**Protein content of vehicle-treated mouse NIH-3T3 fibroblasts (1 to 353 of 2828)**

NIH-3T3 is a spontaneously immortalized mouse embryonic fibroblast line. These cells received only the solvent DMSO and served as the untreated reference in a study of cytotoxic stress and inhibition of stearoyl-CoA desaturase 1 (SCD1). Proteins were recovered from the interphase of a methanol/chloroform extraction that also yielded lipids from the same cells.

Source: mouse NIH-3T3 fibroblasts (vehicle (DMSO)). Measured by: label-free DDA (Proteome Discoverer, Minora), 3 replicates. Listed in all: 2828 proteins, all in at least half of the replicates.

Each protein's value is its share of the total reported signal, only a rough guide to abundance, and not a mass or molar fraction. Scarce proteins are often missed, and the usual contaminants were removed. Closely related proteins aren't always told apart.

{"rank": 1, "gene": "Vim", "abundance (%)": 5.6}
{"rank": 2, "gene": "Pkm", "abundance (%)": 2.1}
{"rank": 3, "gene": "Gapdh", "abundance (%)": 1.9}
{"rank": 4, "gene": "Ppia", "abundance (%)": 1.9}
{"rank": 5, "gene": "H4c1", "abundance (%)": 1.9}
{"rank": 6, "gene": "Plec", "abundance (%)": 1.7}
{"rank": 7, "gene": "Hspa8", "abundance (%)": 1.1}
{"rank": 8, "gene": "Eef2", "abundance (%)": 1.1}
{"rank": 9, "gene": "Aldoa", "abundance (%)": 1.1}
{"rank": 10, "gene": "Eno1", "abundance (%)": 1.1}
{"rank": 11, "gene": "Eef1a1", "abundance (%)": 1.1}
{"rank": 12, "gene": "Hsp90ab1", "abundance (%)": 1}
{"rank": 13, "gene": "Myh9", "abundance (%)": 1}
{"rank": 14, "gene": "Anxa2", "abundance (%)": 1}
{"rank": 15, "gene": "Hspd1", "abundance (%)": 0.89}
{"rank": 16, "gene": "Lmna", "abundance (%)": 0.84}
{"rank": 17, "gene": "Pgk1", "abundance (%)": 0.78}
{"rank": 18, "gene": "Pdia3", "abundance (%)": 0.72}
{"rank": 19, "gene": "Hspa5", "abundance (%)": 0.69}
{"rank": 20, "gene": "Cfl1", "abundance (%)": 0.65}
{"rank": 21, "gene": "Pgam1", "abundance (%)": 0.62}
{"rank": 22, "gene": "Anxa1", "abundance (%)": 0.6}
{"rank": 23, "gene": "H2ac25", "abundance (%)": 0.57}
{"rank": 24, "gene": "Ywhaz", "abundance (%)": 0.51}
{"rank": 25, "gene": "S100a4", "abundance (%)": 0.5}
{"rank": 26, "gene": "Serpinh1", "abundance (%)": 0.47}
{"rank": 27, "gene": "Lgals1", "abundance (%)": 0.47}
{"rank": 28, "gene": "Atp5f1b", "abundance (%)": 0.46}
{"rank": 29, "gene": "Hspe1", "abundance (%)": 0.45}
{"rank": 30, "gene": "Npm1", "abundance (%)": 0.45}
{"rank": 31, "gene": "Ncl", "abundance (%)": 0.42}
{"rank": 32, "gene": "Rpl4", "abundance (%)": 0.42}
{"rank": 33, "gene": "Hsp90b1", "abundance (%)": 0.42}
{"rank": 34, "gene": "Tpi1", "abundance (%)": 0.42}
{"rank": 35, "gene": "Tubb5", "abundance (%)": 0.41}
{"rank": 36, "gene": "Flna", "abundance (%)": 0.41}
{"rank": 37, "gene": "Rps3a", "abundance (%)": 0.41}
{"rank": 38, "gene": "Hnrnpa3", "abundance (%)": 0.4}
{"rank": 39, "gene": "Ldha", "abundance (%)": 0.4}
{"rank": 40, "gene": "Hmgb1", "abundance (%)": 0.39}
{"rank": 41, "gene": "Hnrnpa2b1", "abundance (%)": 0.38}
{"rank": 42, "gene": "Atp5f1a", "abundance (%)": 0.38}
{"rank": 43, "gene": "Pfn1", "abundance (%)": 0.38}
{"rank": 44, "gene": "Hnrnpa1", "abundance (%)": 0.37}
{"rank": 45, "gene": "Hsp90aa1", "abundance (%)": 0.37}
{"rank": 46, "gene": "Hnrnpk", "abundance (%)": 0.37}
{"rank": 47, "gene": "Fn1", "abundance (%)": 0.37}
{"rank": 48, "gene": "Hspa9", "abundance (%)": 0.36}
{"rank": 49, "gene": "Prdx1", "abundance (%)": 0.36}
{"rank": 50, "gene": "H1-5", "abundance (%)": 0.36}
{"rank": 51, "gene": "Rpsa", "abundance (%)": 0.35}
{"rank": 52, "gene": "P4hb", "abundance (%)": 0.34}
{"rank": 53, "gene": "Arhgdia", "abundance (%)": 0.33}
{"rank": 54, "gene": "S100a10", "abundance (%)": 0.33}
{"rank": 55, "gene": "Mdh2", "abundance (%)": 0.33}
{"rank": 56, "gene": "Pdia6", "abundance (%)": 0.32}
{"rank": 57, "gene": "Hnrnpu", "abundance (%)": 0.32}
{"rank": 58, "gene": "Hist2h2aa1", "abundance (%)": 0.31}
{"rank": 59, "gene": "Eef1g", "abundance (%)": 0.31}
{"rank": 60, "gene": "Rpl6", "abundance (%)": 0.31}
{"rank": 61, "gene": "Calr", "abundance (%)": 0.29}
{"rank": 62, "gene": "Cstf3", "abundance (%)": 0.29}
{"rank": 63, "gene": "Canx", "abundance (%)": 0.28}
{"rank": 64, "gene": "Rpl5", "abundance (%)": 0.28}
{"rank": 65, "gene": "H1-4", "abundance (%)": 0.27}
{"rank": 66, "gene": "Rpl7a", "abundance (%)": 0.27}
{"rank": 67, "gene": "Nme1", "abundance (%)": 0.27}
{"rank": 68, "gene": "Eef1d", "abundance (%)": 0.27}
{"rank": 69, "gene": "Ran", "abundance (%)": 0.27}
{"rank": 70, "gene": "Phgdh", "abundance (%)": 0.26}
{"rank": 71, "gene": "Rps6", "abundance (%)": 0.26}
{"rank": 72, "gene": "Rpl8", "abundance (%)": 0.26}
{"rank": 73, "gene": "Actb", "abundance (%)": 0.25}
{"rank": 74, "gene": "Hnrnpm", "abundance (%)": 0.25}
{"rank": 75, "gene": "Rpl3", "abundance (%)": 0.25}
{"rank": 76, "gene": "Cct3", "abundance (%)": 0.25}
{"rank": 77, "gene": "Tkt", "abundance (%)": 0.25}
{"rank": 78, "gene": "Txn", "abundance (%)": 0.24}
{"rank": 79, "gene": "Rps2", "abundance (%)": 0.24}
{"rank": 80, "gene": "Rps8", "abundance (%)": 0.24}
{"rank": 81, "gene": "Gsn", "abundance (%)": 0.24}
{"rank": 82, "gene": "Rps3", "abundance (%)": 0.24}
{"rank": 83, "gene": "Rtn4", "abundance (%)": 0.24}
{"rank": 84, "gene": "Myl6", "abundance (%)": 0.23}
{"rank": 85, "gene": "Rps19", "abundance (%)": 0.23}
{"rank": 86, "gene": "Flnb", "abundance (%)": 0.23}
{"rank": 87, "gene": "Rpl13", "abundance (%)": 0.23}
{"rank": 88, "gene": "Rpl7", "abundance (%)": 0.23}
{"rank": 89, "gene": "Mtap", "abundance (%)": 0.22}
{"rank": 90, "gene": "Rplp2", "abundance (%)": 0.22}
{"rank": 91, "gene": "Esd", "abundance (%)": 0.22}
{"rank": 92, "gene": "Uba1", "abundance (%)": 0.21}
{"rank": 93, "gene": "Iqgap1", "abundance (%)": 0.21}
{"rank": 94, "gene": "Rps11", "abundance (%)": 0.2}
{"rank": 95, "gene": "Rpl12", "abundance (%)": 0.2}
{"rank": 96, "gene": "Vcp", "abundance (%)": 0.2}
{"rank": 97, "gene": "Rps4x", "abundance (%)": 0.19}
{"rank": 98, "gene": "Clic1", "abundance (%)": 0.19}
{"rank": 99, "gene": "Tpm3", "abundance (%)": 0.19}
{"rank": 100, "gene": "Anxa5", "abundance (%)": 0.19}
{"rank": 101, "gene": "Ugdh", "abundance (%)": 0.19}
{"rank": 102, "gene": "Actn4", "abundance (%)": 0.19}
{"rank": 103, "gene": "Tpm4", "abundance (%)": 0.19}
{"rank": 104, "gene": "Bag3", "abundance (%)": 0.18}
{"rank": 105, "gene": "Rpl10", "abundance (%)": 0.18}
{"rank": 106, "gene": "Rpl23a", "abundance (%)": 0.18}
{"rank": 107, "gene": "Ckap4", "abundance (%)": 0.18}
{"rank": 108, "gene": "Eef1b", "abundance (%)": 0.18}
{"rank": 109, "gene": "Capg", "abundance (%)": 0.18}
{"rank": 110, "gene": "Rpl17", "abundance (%)": 0.18}
{"rank": 111, "gene": "Tubb2a", "abundance (%)": 0.18}
{"rank": 112, "gene": "Dpysl2", "abundance (%)": 0.17}
{"rank": 113, "gene": "Rps21", "abundance (%)": 0.17}
{"rank": 114, "gene": "Cct5", "abundance (%)": 0.17}
{"rank": 115, "gene": "Msn", "abundance (%)": 0.17}
{"rank": 116, "gene": "Myof", "abundance (%)": 0.17}
{"rank": 117, "gene": "Eif5a", "abundance (%)": 0.17}
{"rank": 118, "gene": "Glud1", "abundance (%)": 0.17}
{"rank": 119, "gene": "Stip1", "abundance (%)": 0.17}
{"rank": 120, "gene": "Rpl14", "abundance (%)": 0.17}
{"rank": 121, "gene": "Ywhae", "abundance (%)": 0.17}
{"rank": 122, "gene": "Rack1", "abundance (%)": 0.17}
{"rank": 123, "gene": "Mthfd1l", "abundance (%)": 0.17}
{"rank": 124, "gene": "Psat1", "abundance (%)": 0.17}
{"rank": 125, "gene": "Rps18", "abundance (%)": 0.16}
{"rank": 126, "gene": "Urod", "abundance (%)": 0.16}
{"rank": 127, "gene": "Rps14", "abundance (%)": 0.16}
{"rank": 128, "gene": "Rpl27", "abundance (%)": 0.16}
{"rank": 129, "gene": "Sfpq", "abundance (%)": 0.16}
{"rank": 130, "gene": "Rnh1", "abundance (%)": 0.16}
{"rank": 131, "gene": "Rpl18", "abundance (%)": 0.16}
{"rank": 132, "gene": "Cct2", "abundance (%)": 0.16}
{"rank": 133, "gene": "Sptbn1", "abundance (%)": 0.16}
{"rank": 134, "gene": "Lrp1", "abundance (%)": 0.16}
{"rank": 135, "gene": "Atic", "abundance (%)": 0.15}
{"rank": 136, "gene": "Rps16", "abundance (%)": 0.15}
{"rank": 137, "gene": "Cct8", "abundance (%)": 0.15}
{"rank": 138, "gene": "Fasn", "abundance (%)": 0.15}
{"rank": 139, "gene": "Hnrnpf", "abundance (%)": 0.15}
{"rank": 140, "gene": "H1-1", "abundance (%)": 0.15}
{"rank": 141, "gene": "Pebp1", "abundance (%)": 0.15}
{"rank": 142, "gene": "Rpl11", "abundance (%)": 0.15}
{"rank": 143, "gene": "Cavin1", "abundance (%)": 0.15}
{"rank": 144, "gene": "Rpl23", "abundance (%)": 0.14}
{"rank": 145, "gene": "Gpi", "abundance (%)": 0.14}
{"rank": 146, "gene": "Rps9", "abundance (%)": 0.14}
{"rank": 147, "gene": "Rps12", "abundance (%)": 0.14}
{"rank": 148, "gene": "Rps20", "abundance (%)": 0.14}
{"rank": 149, "gene": "Pabpc1", "abundance (%)": 0.14}
{"rank": 150, "gene": "Hnrnpl", "abundance (%)": 0.14}
{"rank": 151, "gene": "Nap1l1", "abundance (%)": 0.14}
{"rank": 152, "gene": "Actn1", "abundance (%)": 0.13}
{"rank": 153, "gene": "Cap1", "abundance (%)": 0.13}
{"rank": 154, "gene": "Gsto1", "abundance (%)": 0.13}
{"rank": 155, "gene": "Rpl26", "abundance (%)": 0.13}
{"rank": 156, "gene": "Tcp1", "abundance (%)": 0.13}
{"rank": 157, "gene": "Srsf3", "abundance (%)": 0.13}
{"rank": 158, "gene": "Glrx3", "abundance (%)": 0.13}
{"rank": 159, "gene": "Rpl10a", "abundance (%)": 0.13}
{"rank": 160, "gene": "Rpl24", "abundance (%)": 0.13}
{"rank": 161, "gene": "Rbm3", "abundance (%)": 0.13}
{"rank": 162, "gene": "Rps13", "abundance (%)": 0.13}
{"rank": 163, "gene": "Nedd4", "abundance (%)": 0.13}
{"rank": 164, "gene": "Taldo1", "abundance (%)": 0.13}
{"rank": 165, "gene": "Aars1", "abundance (%)": 0.13}
{"rank": 166, "gene": "Snd1", "abundance (%)": 0.13}
{"rank": 167, "gene": "Rps17", "abundance (%)": 0.13}
{"rank": 168, "gene": "Ywhaq", "abundance (%)": 0.12}
{"rank": 169, "gene": "Vat1", "abundance (%)": 0.12}
{"rank": 170, "gene": "Cyb5r3", "abundance (%)": 0.12}
{"rank": 171, "gene": "Rrbp1", "abundance (%)": 0.12}
{"rank": 172, "gene": "Actg1", "abundance (%)": 0.12}
{"rank": 173, "gene": "Hint1", "abundance (%)": 0.12}
{"rank": 174, "gene": "Cct4", "abundance (%)": 0.12}
{"rank": 175, "gene": "Ipo7", "abundance (%)": 0.12}
{"rank": 176, "gene": "Hsph1", "abundance (%)": 0.12}
{"rank": 177, "gene": "Cct6a", "abundance (%)": 0.12}
{"rank": 178, "gene": "Khsrp", "abundance (%)": 0.12}
{"rank": 179, "gene": "Park7", "abundance (%)": 0.12}
{"rank": 180, "gene": "Hmga2", "abundance (%)": 0.12}
{"rank": 181, "gene": "Eif4b", "abundance (%)": 0.12}
{"rank": 182, "gene": "Rpl13a", "abundance (%)": 0.12}
{"rank": 183, "gene": "Pcbp1", "abundance (%)": 0.12}
{"rank": 184, "gene": "Rps5", "abundance (%)": 0.12}
{"rank": 185, "gene": "Pgd", "abundance (%)": 0.12}
{"rank": 186, "gene": "H1-3", "abundance (%)": 0.12}
{"rank": 187, "gene": "Pa2g4", "abundance (%)": 0.11}
{"rank": 188, "gene": "Pcna", "abundance (%)": 0.11}
{"rank": 189, "gene": "Nme2", "abundance (%)": 0.11}
{"rank": 190, "gene": "Anxa3", "abundance (%)": 0.11}
{"rank": 191, "gene": "Rps7", "abundance (%)": 0.11}
{"rank": 192, "gene": "Ranbp1", "abundance (%)": 0.11}
{"rank": 193, "gene": "H1-2", "abundance (%)": 0.11}
{"rank": 194, "gene": "H2az2", "abundance (%)": 0.11}
{"rank": 195, "gene": "Hmgb2", "abundance (%)": 0.11}
{"rank": 196, "gene": "Tagln2", "abundance (%)": 0.11}
{"rank": 197, "gene": "Cltc", "abundance (%)": 0.11}
{"rank": 198, "gene": "Tln1", "abundance (%)": 0.11}
{"rank": 199, "gene": "Hspa4", "abundance (%)": 0.1}
{"rank": 200, "gene": "Cbfb", "abundance (%)": 0.1}
{"rank": 201, "gene": "Sptan1", "abundance (%)": 0.1}
{"rank": 202, "gene": "Nono", "abundance (%)": 0.1}
{"rank": 203, "gene": "Ddx5", "abundance (%)": 0.1}
{"rank": 204, "gene": "Ybx1", "abundance (%)": 0.1}
{"rank": 205, "gene": "Rps28", "abundance (%)": 0.1}
{"rank": 206, "gene": "Dync1h1", "abundance (%)": 0.1}
{"rank": 207, "gene": "Psap", "abundance (%)": 0.1}
{"rank": 208, "gene": "Hnrnpc", "abundance (%)": 0.1}
{"rank": 209, "gene": "Rps15a", "abundance (%)": 0.099}
{"rank": 210, "gene": "Hnrnpab", "abundance (%)": 0.099}
{"rank": 211, "gene": "Asns", "abundance (%)": 0.099}
{"rank": 212, "gene": "Lmnb1", "abundance (%)": 0.098}
{"rank": 213, "gene": "G6pdx", "abundance (%)": 0.097}
{"rank": 214, "gene": "Snrnp27", "abundance (%)": 0.097}
{"rank": 215, "gene": "Serbp1", "abundance (%)": 0.097}
{"rank": 216, "gene": "Ywhag", "abundance (%)": 0.097}
{"rank": 217, "gene": "Mthfd1", "abundance (%)": 0.096}
{"rank": 218, "gene": "Serpinb6", "abundance (%)": 0.096}
{"rank": 219, "gene": "Cct7", "abundance (%)": 0.096}
{"rank": 220, "gene": "Hdlbp", "abundance (%)": 0.096}
{"rank": 221, "gene": "Acly", "abundance (%)": 0.096}
{"rank": 222, "gene": "Psmc4", "abundance (%)": 0.096}
{"rank": 223, "gene": "S100a6", "abundance (%)": 0.095}
{"rank": 224, "gene": "Yars1", "abundance (%)": 0.095}
{"rank": 225, "gene": "Itgb1", "abundance (%)": 0.095}
{"rank": 226, "gene": "Eif4a1", "abundance (%)": 0.094}
{"rank": 227, "gene": "Smc2", "abundance (%)": 0.093}
{"rank": 228, "gene": "Map4", "abundance (%)": 0.092}
{"rank": 229, "gene": "Trim28", "abundance (%)": 0.092}
{"rank": 230, "gene": "Eprs1", "abundance (%)": 0.089}
{"rank": 231, "gene": "Calu", "abundance (%)": 0.089}
{"rank": 232, "gene": "Rpl15", "abundance (%)": 0.088}
{"rank": 233, "gene": "Rpl32", "abundance (%)": 0.088}
{"rank": 234, "gene": "Got2", "abundance (%)": 0.088}
{"rank": 235, "gene": "Ahcy", "abundance (%)": 0.087}
{"rank": 236, "gene": "Paics", "abundance (%)": 0.086}
{"rank": 237, "gene": "Oat", "abundance (%)": 0.086}
{"rank": 238, "gene": "Srsf1", "abundance (%)": 0.086}
{"rank": 239, "gene": "Tubb4a", "abundance (%)": 0.086}
{"rank": 240, "gene": "Rplp0", "abundance (%)": 0.086}
{"rank": 241, "gene": "Gstm1", "abundance (%)": 0.085}
{"rank": 242, "gene": "Ddx21", "abundance (%)": 0.085}
{"rank": 243, "gene": "St13", "abundance (%)": 0.084}
{"rank": 244, "gene": "H1-0", "abundance (%)": 0.083}
{"rank": 245, "gene": "Lgals3", "abundance (%)": 0.083}
{"rank": 246, "gene": "Syncrip", "abundance (%)": 0.082}
{"rank": 247, "gene": "Rpl21", "abundance (%)": 0.082}
{"rank": 248, "gene": "Ehd2", "abundance (%)": 0.082}
{"rank": 249, "gene": "Tuba4a", "abundance (%)": 0.082}
{"rank": 250, "gene": "Ehd1", "abundance (%)": 0.082}
{"rank": 251, "gene": "Rpl36", "abundance (%)": 0.082}
{"rank": 252, "gene": "Rps15", "abundance (%)": 0.081}
{"rank": 253, "gene": "Rpl27a", "abundance (%)": 0.081}
{"rank": 254, "gene": "Eif3a", "abundance (%)": 0.08}
{"rank": 255, "gene": "Ywhah", "abundance (%)": 0.08}
{"rank": 256, "gene": "Stmn1", "abundance (%)": 0.08}
{"rank": 257, "gene": "Rps25", "abundance (%)": 0.08}
{"rank": 258, "gene": "Hdgf", "abundance (%)": 0.08}
{"rank": 259, "gene": "Pdia4", "abundance (%)": 0.079}
{"rank": 260, "gene": "Ptbp1", "abundance (%)": 0.079}
{"rank": 261, "gene": "Psma1", "abundance (%)": 0.079}
{"rank": 262, "gene": "Gdi2", "abundance (%)": 0.079}
{"rank": 263, "gene": "Ganab", "abundance (%)": 0.079}
{"rank": 264, "gene": "Rpl31", "abundance (%)": 0.078}
{"rank": 265, "gene": "Shmt2", "abundance (%)": 0.077}
{"rank": 266, "gene": "Srrm2", "abundance (%)": 0.077}
{"rank": 267, "gene": "Rpl38", "abundance (%)": 0.076}
{"rank": 268, "gene": "Kpnb1", "abundance (%)": 0.076}
{"rank": 269, "gene": "Set", "abundance (%)": 0.076}
{"rank": 270, "gene": "Ezr", "abundance (%)": 0.075}
{"rank": 271, "gene": "Cs", "abundance (%)": 0.075}
{"rank": 272, "gene": "Fkbp4", "abundance (%)": 0.074}
{"rank": 273, "gene": "Psmc2", "abundance (%)": 0.074}
{"rank": 274, "gene": "Ppfibp1", "abundance (%)": 0.074}
{"rank": 275, "gene": "Ppp2r1a", "abundance (%)": 0.074}
{"rank": 276, "gene": "Rcc2", "abundance (%)": 0.073}
{"rank": 277, "gene": "Fau", "abundance (%)": 0.071}
{"rank": 278, "gene": "Acat2", "abundance (%)": 0.071}
{"rank": 279, "gene": "Vars1", "abundance (%)": 0.071}
{"rank": 280, "gene": "Kars1", "abundance (%)": 0.071}
{"rank": 281, "gene": "Rpl9", "abundance (%)": 0.07}
{"rank": 282, "gene": "Cspg4", "abundance (%)": 0.07}
{"rank": 283, "gene": "Aco2", "abundance (%)": 0.07}
{"rank": 284, "gene": "Rpn1", "abundance (%)": 0.07}
{"rank": 285, "gene": "Ppa1", "abundance (%)": 0.07}
{"rank": 286, "gene": "Mif", "abundance (%)": 0.069}
{"rank": 287, "gene": "Eif3c", "abundance (%)": 0.068}
{"rank": 288, "gene": "Ptma", "abundance (%)": 0.068}
{"rank": 289, "gene": "Txndc5", "abundance (%)": 0.068}
{"rank": 290, "gene": "Lrrc59", "abundance (%)": 0.068}
{"rank": 291, "gene": "Rps26", "abundance (%)": 0.068}
{"rank": 292, "gene": "Fabp5", "abundance (%)": 0.068}
{"rank": 293, "gene": "Pdlim5", "abundance (%)": 0.068}
{"rank": 294, "gene": "Wdr1", "abundance (%)": 0.068}
{"rank": 295, "gene": "Srsf2", "abundance (%)": 0.068}
{"rank": 296, "gene": "Tpt1", "abundance (%)": 0.067}
{"rank": 297, "gene": "Hnrnpd", "abundance (%)": 0.066}
{"rank": 298, "gene": "Rnf181", "abundance (%)": 0.066}
{"rank": 299, "gene": "Lasp1", "abundance (%)": 0.066}
{"rank": 300, "gene": "Rps10", "abundance (%)": 0.066}
{"rank": 301, "gene": "Ncln", "abundance (%)": 0.065}
{"rank": 302, "gene": "Col1a1", "abundance (%)": 0.065}
{"rank": 303, "gene": "Rars1", "abundance (%)": 0.065}
{"rank": 304, "gene": "Dab2", "abundance (%)": 0.064}
{"rank": 305, "gene": "Atp2a2", "abundance (%)": 0.064}
{"rank": 306, "gene": "Dpysl3", "abundance (%)": 0.064}
{"rank": 307, "gene": "Tars1", "abundance (%)": 0.063}
{"rank": 308, "gene": "Rhoa", "abundance (%)": 0.063}
{"rank": 309, "gene": "Akr1a1", "abundance (%)": 0.063}
{"rank": 310, "gene": "G3bp1", "abundance (%)": 0.062}
{"rank": 311, "gene": "Fubp1", "abundance (%)": 0.061}
{"rank": 312, "gene": "Rps29", "abundance (%)": 0.061}
{"rank": 313, "gene": "Aldh2", "abundance (%)": 0.061}
{"rank": 314, "gene": "Tnks1bp1", "abundance (%)": 0.06}
{"rank": 315, "gene": "Nasp", "abundance (%)": 0.06}
{"rank": 316, "gene": "Gars1", "abundance (%)": 0.06}
{"rank": 317, "gene": "Eif4g1", "abundance (%)": 0.06}
{"rank": 318, "gene": "Ddx3x", "abundance (%)": 0.059}
{"rank": 319, "gene": "Pfas", "abundance (%)": 0.059}
{"rank": 320, "gene": "Cttn", "abundance (%)": 0.059}
{"rank": 321, "gene": "Rab7a", "abundance (%)": 0.059}
{"rank": 322, "gene": "Psma7", "abundance (%)": 0.059}
{"rank": 323, "gene": "Cnn3", "abundance (%)": 0.059}
{"rank": 324, "gene": "Plin3", "abundance (%)": 0.058}
{"rank": 325, "gene": "Rplp1", "abundance (%)": 0.057}
{"rank": 326, "gene": "Idh2", "abundance (%)": 0.057}
{"rank": 327, "gene": "Rpl19", "abundance (%)": 0.057}
{"rank": 328, "gene": "Mybbp1a", "abundance (%)": 0.057}
{"rank": 329, "gene": "Sri", "abundance (%)": 0.057}
{"rank": 330, "gene": "Mdh1", "abundance (%)": 0.057}
{"rank": 331, "gene": "Rpl28", "abundance (%)": 0.057}
{"rank": 332, "gene": "Atp5f1c", "abundance (%)": 0.057}
{"rank": 333, "gene": "Cyp51a1", "abundance (%)": 0.056}
{"rank": 334, "gene": "Farp1", "abundance (%)": 0.056}
{"rank": 335, "gene": "Matr3", "abundance (%)": 0.056}
{"rank": 336, "gene": "Rbbp4", "abundance (%)": 0.056}
{"rank": 337, "gene": "Prkcsh", "abundance (%)": 0.056}
{"rank": 338, "gene": "Fbl", "abundance (%)": 0.055}
{"rank": 339, "gene": "Vcl", "abundance (%)": 0.055}
{"rank": 340, "gene": "Hnrnpul2", "abundance (%)": 0.055}
{"rank": 341, "gene": "Uap1l1", "abundance (%)": 0.055}
{"rank": 342, "gene": "Cast", "abundance (%)": 0.055}
{"rank": 343, "gene": "Cad", "abundance (%)": 0.054}
{"rank": 344, "gene": "Smc3", "abundance (%)": 0.054}
{"rank": 345, "gene": "Aldh18a1", "abundance (%)": 0.053}
{"rank": 346, "gene": "Mix23", "abundance (%)": 0.053}
{"rank": 347, "gene": "Atp5pd", "abundance (%)": 0.053}
{"rank": 348, "gene": "Cbx3", "abundance (%)": 0.053}
{"rank": 349, "gene": "Ywhab", "abundance (%)": 0.053}
{"rank": 350, "gene": "Coro1c", "abundance (%)": 0.053}
{"rank": 351, "gene": "Septin2", "abundance (%)": 0.052}
{"rank": 352, "gene": "Actr3", "abundance (%)": 0.052}
{"rank": 353, "gene": "Numa1", "abundance (%)": 0.052}

Vimentin leads the list, followed by glycolytic enzymes (Pkm, Gapdh, Aldoa, Eno1, Pgk1), chaperones and large cytoskeletal proteins such as plectin, non-muscle myosin Myh9 and filamin A. The collagen chaperone Serpinh1 (HSP47), fibronectin and S100a4 among the more abundant proteins fit a mesenchymal, fibroblast-like line. Values are each protein's share of the summed protein signal, not absolute amounts.